EGM_15489 (Glucosamine-6-phosphate isomerase) in Macaca fascicularis [A0A2K5V5J5]

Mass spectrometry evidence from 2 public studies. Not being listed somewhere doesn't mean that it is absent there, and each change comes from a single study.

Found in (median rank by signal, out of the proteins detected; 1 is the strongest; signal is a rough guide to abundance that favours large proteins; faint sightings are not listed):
  spinal cord	no. 900 of 5200 (1 study)
  cerebral cortex	no. 1500 of 5300 (1 study)
  liver	no. 1800 of 4300 (1 study)